**Homo sapiens MZT2B – Mitotic-spindle organizing protein 2B [Q6NZ67]**

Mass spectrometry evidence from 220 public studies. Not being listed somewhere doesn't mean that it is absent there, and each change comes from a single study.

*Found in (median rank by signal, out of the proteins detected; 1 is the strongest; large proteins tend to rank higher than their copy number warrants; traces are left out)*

• kidney organoids; rank 50 of 3500 (1 study)
• NCI-H660 cells; rank 1900 of 9500 (1 study)
• HFFF-TERT fibroblasts (Homo sapiens with human cytomegalovirus); rank 1500 of 5800 (1 study)
• 1321N1 cells; rank 2400 of 11000 (1 study)
• SW620 cells; rank 2100 of 6500 (1 study)
• telencephalic organoids; rank 2200 of 5900 (1 study)
• double-positive cells; rank 2200 of 5800 (1 study)
• neural progenitor cells; rank 2400 of 6500 (2 studies, 1700 to 3000)
• T-ALL cells; rank 2600 of 7500 (1 study)
• jejunal enteroids; rank 2500 of 6700 (1 study)
• Jurkat cells; rank 2500 of 6700 (6 studies, 520 to 3100)
• dermal fibroblasts; rank 2400 of 5800 (4 studies, 1600 to 4800)
• hematopoietic stem cells; rank 1900 of 3500 (1 study)
• MCF10A cells; rank 2700 of 7400 (3 studies, 2700 to 3800)
• LNCaP cells; rank 2800 of 7800 (2 studies, 1500 to 4100)
• MDA-MB-231 cells; rank 2800 of 7600 (4 studies, 2200 to 4500)
• spleen; rank 1800 of 3200 (1 study)
• MelJuSo cells; rank 2700 of 6700 (1 study)
• lymphoma cell lines; rank 3200 of 9100 (1 study)
• PC-3 cells; rank 3100 of 8300 (2 studies, 1700 to 4400)
• umbilical vein endothelial cells; rank 2700 of 6500 (1 study)
• neurons; rank 2600 of 5800 (1 study)
• prostate cancer cells; rank 3400 of 9600 (1 study)
• articular chondrocytes; rank 3100 of 7200 (1 study)
• melanoma cells; rank 3100 of 7400 (1 study)
• RPE1 cells; rank 2000 of 3000 (1 study)
• HEK293T cells; rank 3000 of 6400 (17 studies, middle half 2300 to 4000)
• brain; rank 3000 of 6300 (1 study)
• THP-1 cells; rank 3100 of 6500 (2 studies, 3100 to 3200)
• BT-474 cells; rank 3500 of 8000 (2 studies, 2900 to 4100)
• jejunal mucosa; rank 3200 of 6400 (1 study)
• DKFZ-BT40 cells; rank 3000 of 5600 (1 study)
• A375 cells; rank 3300 of 7100 (4 studies, 2900 to 3900)
• iPSC-derived midbrain dopaminergic neurons; rank 3300 of 6800 (2 studies, 2200 to 4300)
• Kasumi-1 cells; rank 2700 of 4500 (1 study)
• monocyte-derived macrophages; rank 3000 of 5800 (2 studies, 2900 to 3200)
• Panc-1 cells; rank 3400 of 7500 (4 studies, 2500 to 5300)
• luminal progenitor cells; rank 3100 of 5800 (1 study)
• SH-SY5Y cells; rank 3700 of 8400 (7 studies, 2500 to 5400)
• pancreatic cancer cells; rank 3400 of 7000 (2 studies, 3300 to 3500)
• leukemic stem/progenitor cells; rank 3600 of 7800 (1 study)
• SKOV3-IP1 cells; rank 3300 of 6300 (1 study)
• MM.1S cells; rank 3500 of 7000 (3 studies, 2600 to 5300)
• T-REx-293 cells; rank 3000 of 5200 (1 study)
• mobilized peripheral blood CD34+ cells; rank 3800 of 8300 (1 study)
• skin fibroblasts; rank 3600 of 7300 (2 studies, 2300 to 4900)
• HaCaT cells; rank 3900 of 8400 (3 studies, 3200 to 4900)
• iPSC-derived cardiomyocyte differentiation culture; rank 2800 of 4400 (1 study)
• LM2 cells; rank 3600 of 7100 (1 study)
• A549-ACE2 cells; rank 3100 of 5100 (1 study)
• OVCAR-8 cells; rank 3400 of 6300 (2 studies, 2500 to 4400)
• OCI-AML2 cells; rank 2900 of 4400 (1 study)
• BeWo b30 cells; rank 2700 of 4000 (1 study)
• HEK293 cells; rank 3500 of 6400 (17 studies, middle half 3100 to 3900)
• craniopharyngioma; rank 3200 of 5300 (1 study)
• CD8+ CAR-T cells; rank 3500 of 6400 (1 study)
• MOLT-4 cells; rank 3100 of 5000 (1 study)
• HaCaT cells (Homo sapiens with Human alphaherpesvirus 1); rank 3600 of 6600 (1 study)
• HT-29 cells; rank 4200 of 9100 (3 studies, 1100 to 5500)
• DKFZ-BT66 cells; rank 3400 of 5700 (1 study)
• EA.hy926 cells; rank 4000 of 7900 (2 studies, 3800 to 4100)
• THP-1 macrophages; rank 3200 of 5100 (2 studies, 3000 to 3400)
• MCF7 cells; rank 4000 of 8000 (7 studies, 1100 to 5900)
• DLD-1 cells; rank 4200 of 8900 (3 studies, 4000 to 5000)
• gingival fibroblasts (Homo sapiens with Human alphaherpesvirus 1); rank 3200 of 5200 (1 study)
• Ramos cells; rank 3000 of 4500 (1 study)
• HepG2 cells; rank 4000 of 7800 (7 studies, 1700 to 5300)
• HPAC cells; rank 3600 of 6100 (1 study)
• anterior lens capsule; rank 3400 of 5500 (1 study)
• intestinal epithelial cell monolayers; rank 3400 of 5500 (1 study)
• U-87 MG cells; rank 4100 of 7900 (2 studies, 3700 to 4400)
• AMO-1 cells; rank 3300 of 5300 (1 study)
• AML cells; rank 3700 of 6200 (2 studies, 3200 to 4200)
• A2780 cells; rank 4100 of 7600 (2 studies, 3800 to 4500)
• HUVEC-CS cells; rank 3700 of 5900 (1 study)
• A549-ACE2 cells (Homo sapiens with Severe acute respiratory syndrome coronavirus 2); rank 3400 of 5200 (1 study)
• Huh7 cells; rank 4400 of 8200 (3 studies, 2900 to 4900)
• colon organoids; rank 4200 of 7500 (1 study)
• BJ-5ta cells; rank 3900 of 6400 (1 study)
• SW1463 cells; rank 4600 of 8600 (1 study)
• MIA PaCa-2 cells; rank 4600 of 8600 (1 study)
• heart left ventricle; rank 3600 of 5500 (1 study)
• AC16 cells; rank 4000 of 6500 (2 studies, 3800 to 4200)
• iPSC-derived cardiomyocytes; rank 4000 of 6500 (3 studies, 3500 to 4600)
• RKO cells; rank 4300 of 7400 (1 study)
• QBI-293 cells; rank 4200 of 7000 (1 study)
• WM239A cells; rank 4200 of 7100 (1 study)
• cerebral organoids; rank 4200 of 6900 (2 studies, 4000 to 4500)
• A549 cells; rank 4600 of 8000 (7 studies, 550 to 4900)
• HFF-1 cells; rank 4300 of 7200 (2 studies, 3700 to 5000)
• K562 cells; rank 4400 of 7400 (4 studies, 940 to 4900)
• colon goblet cells; rank 4200 of 6800 (1 study)
• ovarian tumor; rank 4700 of 8100 (2 studies)
• dermal microvascular endothelial cells; rank 4200 of 6700 (2 studies, 4000 to 4500)
• enteroids; rank 4100 of 6300 (1 study)
• HCT116 cells; rank 4900 of 8700 (3 studies, 3400 to 6800)
• embryoid bodies; rank 5100 of 9000 (1 study)
• urothelial cells; rank 4600 of 7500 (1 study)
• HFFF-TERT fibroblasts (Homo sapiens with Human betaherpesvirus 5); rank 4700 of 7800 (1 study)
• U2OS cells; rank 4400 of 6600 (3 studies, 2300 to 4500)
• urothelial cells (Homo sapiens with BK polyomavirus); rank 4700 of 7500 (1 study)
• K029A cells; rank 4300 of 6300 (1 study)
• U937 cells; rank 4400 of 6400 (1 study)
• Flp-In T-REx 293 cells; rank 5000 of 8300 (1 study)
• HAP1 cells; rank 4700 of 7100 (2 studies, 4600 to 4700)
• pancreas; rank 4400 of 6400 (1 study)
• RC-K8 cells; rank 4900 of 7800 (1 study)
• SUM159PT cells; rank 4500 of 6400 (1 study)
• foreskin fibroblasts; rank 5300 of 9000 (1 study)
• fibroblasts (Homo sapiens with human cytomegalovirus); rank 4500 of 6600 (1 study)
• pericytes (Homo sapiens with Severe acute respiratory syndrome coronavirus 2); rank 4500 of 6500 (1 study)
• Caco-2 cells; rank 4900 of 7400 (1 study)
• Caco-2 cells (Homo sapiens with Severe acute respiratory syndrome coronavirus 2); rank 4900 of 7400 (1 study)
• MD55A3 cells; rank 5100 of 7700 (1 study)
• GAMG cells; rank 5000 of 7400 (1 study)
• medulloblastoma; rank 5000 of 7200 (1 study)
• BE(2)-C cells; rank 5100 of 7400 (1 study)
• iPSC-derived macrophages; rank 5700 of 9100 (1 study)
• embryonic stem cells; rank 5800 of 9300 (2 studies, 5300 to 6400)
• induced pluripotent stem cells; rank 5600 of 8100 (3 studies, 4400 to 5600)
• TT cells; rank 5600 of 8100 (1 study)
• iPSC-derived neural cells; rank 5700 of 8300 (1 study)
• SK-MEL-28 cells; rank 6500 of 11000 (1 study)
• PSN1 cells; rank 6000 of 8900 (1 study)
• LS180 cells; rank 6900 of 11000 (1 study)

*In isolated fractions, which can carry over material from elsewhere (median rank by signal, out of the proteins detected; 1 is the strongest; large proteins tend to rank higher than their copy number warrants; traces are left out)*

• KE-37 cells, centrosomes; rank 470 of 3000 (1 study)

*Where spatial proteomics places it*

• cytosol, including cytoskeleton; HCC827 cells, MCF7 cells, NCI-H322 cells
• cytosol; NCI-H1975 cells, NCI-H2009 cells, NCI-H727 cells

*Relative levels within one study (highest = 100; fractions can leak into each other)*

• A375 cells 100, SH-4 cells 74, SK-MEL-1 cells 58, RPMI-7951 cells 45, down to SK-MEL-3 cells 35
• COG-LL-394h cells 100, COG-LL-402h cells 84, KARPAS-45 cells 79, PF-382 cells 79, down to MHH-CALL-2 cells 43
• PH5CH hepatocytes 100, SNU-387 cells 79, SNU-182 cells 64, HepG2 cells 58, down to HLE cells 43
• PH5CH cells 100, SNU-387 cells 78, SNU-182 cells 64, HepG2 cells 59, down to HLE cells 43

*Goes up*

• MG132 vs untreated, in wild type [cytosolic fraction of human HEK293 cells]: 2.1-fold (n=3)
• MG132 vs untreated, in Tim8b knockout [human HEK293 cells]: 1.8-fold (n=3)
• MG132 (from 2 h after infection) vs no MG132, in vaccinia virus infection at 12 h [human HFFF-TERT fibroblasts]: 1.4-fold (n=3)
• 8 uM Bortezomib (4 h) vs untreated, proliferative cells [human IMR90 lung fibroblasts]: 1.6-fold (n=4)
• 8 uM Bortezomib (4 h) vs untreated, senescent cells [human IMR90 lung fibroblasts]: 1.7-fold (n=4)
• day 8 vs day 0 of neuronal differentiation [H9 human embryonic stem cells differentiating into induced neurons by NGN2 induction]: 1.4-fold (n=2)
• day 10 vs day 0 of neuronal differentiation [H9 human embryonic stem cells differentiating into induced neurons by NGN2 induction]: 1.4-fold (n=2)
• day 12 vs day 0 of neuronal differentiation [H9 human embryonic stem cells differentiating into induced neurons by NGN2 induction]: 1.4-fold (n=2)
• hypoxia (1% O2, 48 h) then 5-day normoxic recovery vs normoxia at day 25 [iPSC-derived kidney organoids at day 25 of differentiation]: 1.6-fold (n=4)
• EZH2 inhibitor vs DMSO [human OCI-Ly18 diffuse large B cell lymphoma cells]: 1.8-fold (n=4)
• 2% DMSO vs N2B27 medium without DMSO [human naive pluripotent stem cells differentiated in 2D culture toward trophectoderm]: 1.6-fold

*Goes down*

• STM METTL3 inhibitor vs DMSO [cultured human cells]: 1.3-fold (n=4)
• NDUFS2 knockout vs wild type [human HEK293T cells]: 2-fold (n=3)
• Torin2 (24 h) vs DMSO [human HMC3 microglial cells]: 1.6-fold (n=3)
• day 7 vs day 0 of differentiation [human imBMEP-A immortalized bone marrow erythroid progenitor cells]: 3.4-fold (n=8)
• day 17 of differentiation vs day 0 iPSCs [human Ff-I01 iPSCs differentiated into hepatocyte-like cells in 2D culture]: 2.8-fold (n=2)
• basal-out suspension culture vs Matrigel culture, both in differentiation medium for 6 days [human jejunal enteroids derived from adult stem cells]: 1.7-fold (n=4)
• apical-out suspension culture vs Matrigel culture, both in differentiation medium for 6 days [human jejunal enteroids derived from adult stem cells]: 2.2-fold (n=4)
• LNCaP prostate cancer cells vs benign RWPE-1 cells, both in MEM [human LNCaP prostate cancer cells vs human RWPE-1 benign prostate epithelial cells]: 1.9-fold (n=3)
• long-term estrogen deprivation vs parental regular medium [human MCF7 breast cancer cells]: 1.9-fold (n=3)
• palbociclib (7 days) vs DMSO, in serum-containing medium [human MDA-MB-231 breast cancer cells]: 1.5-fold (n=2)
• day 10 vs day 1 of differentiation, without IGF1 [primary human myotubes differentiated in culture from skeletal muscle myoblasts in serum-free medium]: quantified only in -IGF1 day 1 (n=4)
• day 10 vs day 1 of differentiation, with IGF1 [primary human myotubes differentiated in culture from skeletal muscle myoblasts in serum-free medium]: quantified only in +IGF1 day 1 (n=4)
• day 18 vs day 0 of neuronal induction, 3D culture [human ReNcell neural stem cells differentiated into neurons]: 1.4-fold (n=2)
• CTCF degradation by IAA (48 h) vs untreated [human SEM B-cell acute lymphoblastic leukemia cells carrying an auxin-inducible degron on CTCF]: 1.4-fold (n=3)
• 500 nM decitabine vs untreated [human SKOV3-IP1 ovarian cancer cells]: 2-fold (n=3)
• DON vs untreated [human U1 promonocytic cells latently infected with HIV-1]: 1.7-fold (n=3)
• DON plus prostratin vs untreated [human U1 promonocytic cells latently infected with HIV-1]: 2-fold (n=3)

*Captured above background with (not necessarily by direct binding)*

• 3xFLAG-AMBRA1 pull-down vs 3xFLAG alone [anti-FLAG pull-downs from human BT-12 atypical teratoid rhabdoid tumor cells]: 3.5-fold (n=5)
• 3xFLAG-AMBRA1 pull-down vs 3xFLAG alone [anti-FLAG pull-downs from human BT-16 atypical teratoid rhabdoid tumor cells]: 2-fold (n=5)
• FLAG-MAPK1 pull-down vs empty vector pull-down [anti-FLAG pull-downs from human HCT116 colon cancer cells]: 15-fold (n=6)
• HUWE1 pull-down vs IgG control, parental cells [immunoprecipitates from parental human HCT116 cells]: quantified only in Parental HUWE1 IP (n=3)
• HUWE1 pull-down vs IgG control, HUWE1-WT cells [immunoprecipitates from human HCT116 cells with the wild-type HUWE1 cysteine re-introduced at the endogenous locus]: quantified only in WT HUWE1 IP (n=3)
• GFP-TRIB2 pull-down vs GFP alone [anti-GFP pull-downs from human HEK293T cells transiently expressing GFP-fusion proteins]: 3.4-fold (n=3)
• FLAG-MAPK1 pull-down vs empty vector pull-down [anti-FLAG pull-downs from human HKE3 colon cancer cells]: 8.5-fold (n=6)
• CP110 pull-down vs no-antibody control [centrosome-bait immunoprecipitates from iPSC-derived human neurons (day 40)]: quantified only in CP110 (n=4)

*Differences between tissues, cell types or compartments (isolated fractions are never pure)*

• HepG2 cells vs PH5CH hepatocytes [Homo sapiens]: 1.6-fold lower (n=3)
• HLE cells vs PH5CH hepatocytes [Homo sapiens]: 2-fold lower (n=3)
• nucleus vs cytosol [human neural stem cells]: 1.9-fold lower (n=4)
• hSYN1::dTomato+ neurons vs SOX2::EGFP+ progenitors at day 40 [Homo sapiens]: 1.5-fold lower (n=3)
• hSYN1::dTomato+ neurons vs SOX2::EGFP+ progenitors at day 60 [Homo sapiens]: 1.4-fold lower (n=3)
• hSYN1::dTomato+ neurons vs SOX2::EGFP+ progenitors at day 90 [Homo sapiens]: 1.7-fold lower (n=3)
• hSYN1::dTomato+ neurons vs SOX2::EGFP+ progenitors at day 120 [Homo sapiens]: 1.4-fold lower (n=3)

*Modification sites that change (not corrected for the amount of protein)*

• K151 acetylation (Q6NZ67): MS-275 (3 µM, 24 h) vs untreated [human HAP1 cells]: 1.6-fold lower (n=3)
• S139 phosphorylation (Q6NZ67): vvDD-IL2 vaccinia virus infection vs mock [human PANC-1 pancreatic carcinoma cells]: 1.4-fold lower (n=4)
• S139 phosphorylation (Q6NZ67): 8 days vs 0 min of differentiation [human pluripotent stem cells differentiating into cerebral organoids]: 1.4-fold higher (n=4)
• S152 phosphorylation (Q6NZ67): vvDD-IL2 vaccinia virus infection vs mock [human PANC-1 pancreatic carcinoma cells]: 1.4-fold lower (n=4)
• S152 phosphorylation (Q6NZ67): USP7 inhibitor (2 h) vs untreated [human retinal pigment epithelial cells]: 1.5-fold lower (n=3)
• S152 phosphorylation (Q6NZ67): USP7 inhibitor (4 h) vs untreated [human retinal pigment epithelial cells]: 1.4-fold lower (n=2)
• S152 phosphorylation (Q6NZ67): okadaic acid vs untreated [human retinal pigment epithelial cells]: 1.5-fold lower (n=3)
• S152 phosphorylation (Q6NZ67): DYRK1A(WT)-SFB overexpression vs parental [human RPE-1 retinal pigment epithelial cells]: 1.6-fold lower (n=4)
• S152 phosphorylation (Q6NZ67): kinase-dead DYRK1A(K188R)-SFB vs wild-type DYRK1A-SFB overexpression [human RPE-1 retinal pigment epithelial cells]: 1.3-fold higher (n=4)